## Drosophila melanogaster Zinc finger protein hangover (hang) [Q9VXG1]

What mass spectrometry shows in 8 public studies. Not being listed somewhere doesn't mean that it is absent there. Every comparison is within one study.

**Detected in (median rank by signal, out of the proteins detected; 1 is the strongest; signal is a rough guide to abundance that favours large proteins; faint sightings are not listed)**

- S2R+ cells — #1800 of 4200 (1 study)
- prepupa — #3400 of 6900 (1 study)

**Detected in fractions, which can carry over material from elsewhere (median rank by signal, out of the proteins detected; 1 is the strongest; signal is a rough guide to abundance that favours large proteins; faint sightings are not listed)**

- embryo, nuclear matrix — #220 of 1300 (1 study)
- embryo, nucleus — #650 of 3600 (1 study)
- Kc167 cells, nucleus — #770 of 3600 (1 study)

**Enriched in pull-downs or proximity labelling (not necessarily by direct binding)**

- meta-loop anchor L34_A39 DNA vs control DNA pull-down — DNA pull-downs of in vitro assembled chromatin from Drosophila melanogaster embryo extract incubated with adult head nuclear extract — 2.9x (n=3)
- double-stranded ISD vs single-stranded ISD DNA — nucleic acid affinity pull-downs from lysates of Drosophila melanogaster S2 cells — 4.3x (n=3)
- hangover-FLAG anti-FLAG IP vs untagged control anti-FLAG IP — nuclear extracts of Drosophila S2 cells — 1800x (n=3)
- hangover-GFP anti-GFP IP vs untagged control anti-GFP IP — nuclear extracts of Drosophila S2 cells — 490x (n=3)